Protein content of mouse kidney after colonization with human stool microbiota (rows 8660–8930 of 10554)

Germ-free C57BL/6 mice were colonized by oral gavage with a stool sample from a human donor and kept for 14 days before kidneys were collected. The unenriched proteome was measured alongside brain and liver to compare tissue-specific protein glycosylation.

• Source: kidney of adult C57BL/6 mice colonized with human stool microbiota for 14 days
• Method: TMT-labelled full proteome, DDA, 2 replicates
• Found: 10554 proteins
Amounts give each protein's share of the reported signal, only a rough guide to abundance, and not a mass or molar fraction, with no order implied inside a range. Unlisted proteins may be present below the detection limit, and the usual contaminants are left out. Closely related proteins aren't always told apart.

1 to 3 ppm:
Gene,Protein
0610009B22Rik,RIKEN cDNA 0610009B22 gene
2700097O09Rik,RIKEN cDNA 2700097O09 gene
A2m,Alpha-2-macroglobulin-P
Abraxas1,BRCA1-A complex subunit Abraxas 1
Acvr2a,Activin receptor type-2A
Aggf1,Angiogenic factor with G patch and FHA domains 1
Airim,AFG2-interacting ribosome maturation factor
Akna,Microtubule organization protein AKNA
Anapc10,Anaphase-promoting complex subunit 10
Angpt1,Angiopoietin-1
Ano1,Anoctamin-1
Apol8,Apolipoprotein L 8
Arhgef4,Rho guanine nucleotide exchange factor 4
Arnt,Aryl hydrocarbon receptor nuclear translocator
Arsg,Arylsulfatase G
Asic1,Acid-sensing ion channel 1
Asphd2,Aspartate beta-hydroxylase domain-containing protein 2
Atg4c,Cysteine protease ATG4C
B3galt6,"Beta-1,3-galactosyltransferase 6"
Baz1a,Bromodomain adjacent to zinc finger domain protein 1A
Bbln,Bublin coiled-coil protein
Bclaf3,BCLAF1 and THRAP3 family member 3
Bco1,"Beta,beta-carotene 15,15'-dioxygenase"
Bmpr1a,Bone morphogenetic protein receptor type-1A
Btbd9,BTB/POZ domain-containing protein 9
C1ql3,Complement C1q-like protein 3
Caap1,Caspase activity and apoptosis inhibitor 1
Cables2,CDK5 and ABL1 enzyme substrate 2
Cabp1,Calcium-binding protein 1
Capn15,Calpain-15
Ccdc120,Coiled-coil domain-containing protein 120
Ccdc149,Coiled-coil domain-containing 149
Ccdc85b,Coiled-coil domain-containing protein 85B
Cdh12,Cadherin-12
Cdk8,Cyclin-dependent kinase 8
Cdyl,Chromodomain Y-like protein
Celsr1,Cadherin EGF LAG seven-pass G-type receptor 1
Chrac1,Chromatin accessibility complex protein 1
Churc1,Protein Churchill
Clec4g,C-type lectin domain family 4 member G
Cngb1,Cyclic nucleotide-gated channel beta-1
Cnot7,CCR4-NOT transcription complex subunit 7
Coil,Coilin
Colec11,Collectin-11
Cop1,E3 ubiquitin-protein ligase COP1
Cox18,"Cytochrome c oxidase assembly protein COX18, mitochondrial"
Csmd3,CUB and sushi domain-containing protein 3
Cyp17a1,"Steroid 17-alpha-hydroxylase/17,20 lyase"
Cyth4,Cytohesin-4
Dbh,Dopamine beta-hydroxylase
Dcaf10,DDB1- and CUL4-associated factor 10
Dcdc2,Doublecortin domain-containing protein 2
Dcp1b,mRNA-decapping enzyme 1B
Dgat2,Diacylglycerol O-acyltransferase 2
Dgcr6,Protein DGCR6
Dnal4,Dynein axonemal light chain 4
Eapp,E2F-associated phosphoprotein
Edem2,ER degradation-enhancing alpha-mannosidase-like protein 2
Eef2kmt,Protein-lysine N-methyltransferase EEF2KMT
Eeig2,EEIG family member 2
Efnb2,Ephrin-B2
Elapor1,Endosome/lysosome-associated apoptosis and autophagy regulator 1
Elf1,ETS-related transcription factor Elf-1
Emilin2,EMILIN-2
Entr1,Endosome-associated-trafficking regulator 1
Epha7,Ephrin type-A receptor 7
Erich4,Glutamate-rich protein 4
Ermap,Erythroid membrane-associated protein
Evi2a,Protein EVI2A
F830016B08Rik,Interferon-gamma-inducible GTPase Ifgga4 protein
Fat4,Protocadherin Fat 4
Fbxl3,F-box/LRR-repeat protein 3
Fbxo11,F-box only protein 11
Fem1c,Protein fem-1 homolog C
Fez2,Fasciculation and elongation protein zeta-2
Ficd,Protein adenylyltransferase FICD
Flt4,Vascular endothelial growth factor receptor 3
Fpgt,Fucose-1-phosphate guanylyltransferase
Fxyd5,FXYD domain-containing ion transport regulator 5
Gm5431,Predicted gene 5431
Gm6710,Predicted gene 14391
Gmip,GEM-interacting protein
Golm1,Golgi membrane protein 1
Gpalpp1,GPALPP motifs-containing protein 1
Gpr137b,Integral membrane protein GPR137B
Gpx8,Probable glutathione peroxidase 8
Gskip,GSK3B-interacting protein
Herc3,Hect domain and RLD 3
Hif1an,Hypoxia-inducible factor 1-alpha inhibitor
Hrh1,Histamine H1 receptor
Ids,Iduronate 2-sulfatase
Immp1l,Mitochondrial inner membrane protease subunit 1
Jmjd8,JmjC domain-containing protein 8
Josd2,Josephin-2
Jph4,Junctophilin-4
Kat2a,Histone acetyltransferase KAT2A
Kcnh2,Voltage-gated inwardly rectifying potassium channel KCNH2
Kcnj11,ATP-sensitive inward rectifier potassium channel 11
Kcnq5,Potassium voltage-gated channel subfamily KQT member 5
Kctd13,BTB/POZ domain-containing adapter for CUL3-mediated RhoA degradation protein 1
Kctd21,BTB/POZ domain-containing protein KCTD21
Kdm5b,Lysine-specific demethylase 5B
Kmt2b,Histone-lysine N-methyltransferase 2B
Lancl3,LanC-like protein 3
Lhfpl3,LHFPL tetraspan subfamily member 3 protein
Lingo3,Leucine-rich repeat and immunoglobulin-like domain-containing nogo receptor-interacting protein 3
Loxl4,Lysyl oxidase homolog 4
Lrch2,Leucine-rich repeat and calponin homology domain-containing protein 2
Lrfn3,Leucine-rich repeat and fibronectin type-III domain-containing protein 3
Lrrc45,Leucine-rich repeat-containing protein 45
Lrrc73,Gm88 protein
Lrrtm3,Leucine-rich repeat transmembrane neuronal protein 3
Ltbp1,Latent-transforming growth factor beta-binding protein 1
Lyve1,Lymphatic vessel endothelial hyaluronic acid receptor 1
Mab21l1,Putative nucleotidyltransferase MAB21L1
Mafg,Transcription factor MafG
Map3k9,Mitogen-activated protein kinase kinase kinase 9
Mapk8ip2,C-Jun-amino-terminal kinase-interacting protein 2
Mapkapk5,MAP kinase-activated protein kinase 5
Marveld2,MARVEL domain-containing protein 2
Mcm10,Protein MCM10 homolog
Meis2,Homeobox protein Meis2
Mettl18,Histidine protein methyltransferase 1 homolog
Mindy4,Probable ubiquitin carboxyl-terminal hydrolase MINDY-4
Mthfsd,Methenyltetrahydrofolate synthase domain-containing protein
Myo1g,Unconventional myosin-Ig
Myt1l,Myelin transcription factor 1-like protein
N4bp2l1,NEDD4-binding protein 2-like 1
Ncoa6,Nuclear receptor coactivator 6
Ndn,Necdin
Neb,Nebulin
Nedd9,Enhancer of filamentation 1
Nhlrc1,E3 ubiquitin-protein ligase NHLRC1
Nkain4,Sodium/potassium-transporting ATPase subunit beta-1-interacting protein 4
Noct,Nocturnin
Nol12,Nucleolar protein 12
Nphp4,Nephrocystin-4
Nrm,Nurim
Nsun5,28S rRNA (cytosine-C(5))-methyltransferase
Ntng2,Netrin-G2
Nxpe5,"Neurexophilin and PC-esterase domain family, member 5"
Oasl1,2'-5'-oligoadenylate synthase-like protein 1
Ogg1,N-glycosylase/DNA lyase
Ormdl1,ORM1-like protein 1
Otulinl,Inactive ubiquitin thioesterase OTULINL
P2rx7,P2X purinoceptor 7
Pabir1,P2R1A-PPP2R2A-interacting phosphatase regulator 1
Pcdhgb1,Protocadherin gamma B1
Pcyt1b,Choline-phosphate cytidylyltransferase B
Pdcd2l,Programmed cell death protein 2-like
Pdha2,"Pyruvate dehydrogenase E1 component subunit alpha, testis-specific form, mitochondrial"
Peg3,Paternally-expressed gene 3 protein
Phaf1,Phagosome assembly factor 1
Phlda3,Pleckstrin homology-like domain family A member 3
Phrf1,PHD and RING finger domain-containing protein 1
Pibf1,Progesterone immunomodulatory-binding factor 1
Pik3c2b,Phosphatidylinositol-4-phosphate 3-kinase catalytic subunit type 2 beta
Pinx1,PIN2/TERF1-interacting telomerase inhibitor 1
Pkhd1,Fibrocystin
Pla1a,Phospholipase A1 member A
Plekhm1,Pleckstrin homology domain-containing family M member 1
Plscr3,Phospholipid scramblase 3
Poll,DNA polymerase lambda
Polr3h,DNA-directed RNA polymerase III subunit RPC8
Pomp,Proteasome maturation protein
Pop4,Ribonuclease P protein subunit p29
Porcn,Protein-serine O-palmitoleoyltransferase porcupine
Ppp1r13l,RelA-associated inhibitor
Ppp1r14a,Protein phosphatase 1 regulatory subunit 14A
Ppp1r17,Protein phosphatase 1 regulatory subunit 17
Prap1,Proline-rich acidic protein 1
Prkx,cAMP-dependent protein kinase catalytic subunit PRKX
Q8BGN9,Required for drug-induced death protein 1
Qpct,Glutaminyl-peptide cyclotransferase
Rab36,Ras-related protein Rab-36
Rab37,Ras-related protein Rab-37
Rcan1,Calcipressin-1
Rce1,CAAX prenyl protease 2
Rcor3,REST corepressor 3
Rdh12,Retinol dehydrogenase 12
Reep4,Receptor expression-enhancing protein 4
Repin1,DNA-binding protein REPIN1
Rfxap,Regulatory factor X-associated protein
Rgma,Repulsive guidance molecule A
Rgp1,RAB6A-GEF complex partner protein 2
Rgs19,Regulator of G-protein signaling 19
Rnaseh1,Ribonuclease H1
Rnf2,E3 ubiquitin-protein ligase RING2
Rnf6,E3 ubiquitin-protein ligase RNF6
Ror1,Inactive tyrosine-protein kinase transmembrane receptor ROR1
Rtn4rl2,Reticulon-4 receptor-like 2
Rusc1,AP-4 complex accessory subunit RUSC1
Rwdd2a,RWD domain-containing protein 2A
Ryr3,Ryanodine receptor 3
Sclt1,Sodium channel and clathrin linker 1
Sema4f,Semaphorin-4F
Sidt1,SID1 transmembrane family member 1
Slc22a17,Solute carrier family 22 member 17
Slc49a4,Solute carrier family 49 member 4
Slc6a12,Sodium- and chloride-dependent betaine transporter
Slc9a5,Sodium/hydrogen exchanger 5
Smim22,Small integral membrane protein 22
Sobp,Sine oculis-binding protein homolog
Sorcs1,VPS10 domain-containing receptor SorCS1
Spata6,Spermatogenesis-associated protein 6
Spry3,Protein sprouty homolog 3
St3gal5,"Lactosylceramide alpha-2,3-sialyltransferase"
Stac2,SH3 and cysteine-rich domain-containing protein 2
Stk26,Serine/threonine-protein kinase 26
Suz12,Polycomb protein Suz12
Syde2,"Synapse defective 1, Rho GTPase, homolog 2 (C. elegans)"
Syt6,Synaptotagmin-6
Tbc1d19,"TBC1 domain family, member 19"
Tbxa2r,Thromboxane A2 receptor
Tceal1,Transcription elongation factor A protein-like 1
Tdp2,Tyrosyl-DNA phosphodiesterase 2
Tepsin,AP-4 complex accessory subunit Tepsin
Themis2,Protein THEMIS2
Thsd4,Thrombospondin type-1 domain-containing protein 4
Tlcd4,TLC domain-containing protein 4
Tmeff2,Tomoregulin-2
Tmem106a,Transmembrane protein 106A
Tmem129,E3 ubiquitin-protein ligase TM129
Tmem134,Transmembrane protein 134
Tnfaip8l3,Tumor necrosis factor alpha-induced protein 8-like protein 3
Trim11,E3 ubiquitin-protein ligase TRIM11
Trim36,E3 ubiquitin-protein ligase Trim36
Trim37,E3 ubiquitin-protein ligase TRIM37
Tsc22d3,TSC22 domain family protein 3
Tspan33,Tetraspanin-33
Tspyl1,Testis-specific Y-encoded-like protein 1
Ttc32,Tetratricopeptide repeat protein 32
Tub,Tubby protein
Tubg2,Tubulin gamma-2 chain
Tusc2,Tumor suppressor candidate 2
Txnip,Thioredoxin-interacting protein
Tyro3,Tyrosine-protein kinase receptor TYRO3
Ube2e2,Ubiquitin-conjugating enzyme E2 E2
Ube2g2,Ubiquitin-conjugating enzyme E2 G2
Uck2,Uridine-cytidine kinase 2
Ucp3,Putative mitochondrial transporter UCP3
Ugcg,Ceramide glucosyltransferase
Uhmk1,Serine/threonine-protein kinase Kist
Uvssa,UV-stimulated scaffold protein A
Vsig4,V-set and immunoglobulin domain-containing 4
Vwa2,von Willebrand factor A domain-containing protein 2
Wdr4,tRNA (guanine-N(7)-)-methyltransferase non-catalytic subunit WDR4
Wnk3,Serine/threonine-protein kinase WNK3
Xylt1,Xylosyltransferase 1
Yeats2,YEATS domain-containing protein 2
Ypel2,Protein yippee-like 2
Zbtb21,Zinc finger and BTB domain-containing 21
Zcchc2,Zinc finger CCHC domain-containing protein 2
Zdbf2,DBF4-type zinc finger-containing protein 2 homolog
Zdhhc18,Palmitoyltransferase ZDHHC18
Zeb1,Zinc finger E-box-binding homeobox 1
Zfand3,AN1-type zinc finger protein 3
Zfand5,AN1-type zinc finger protein 5
Zfp384,Zinc finger protein 384
Zfp444,Zinc finger protein 444
Zfp644,Zinc finger protein 644
Zfp729a,Zinc finger protein 729a
Zfp777,Zinc finger protein 777
Zfyve21,Zinc finger FYVE domain-containing protein 21
Znf536,Zinc finger protein 536
Znf574,Zinc finger protein 574
Znf768,Zinc finger protein 768
Znf865,Zinc finger protein 865
Zranb1,Ubiquitin thioesterase Zranb1
Zscan18,Zinc finger and SCAN domain-containing 18
Zscan21,Zinc finger and SCAN domain-containing protein 21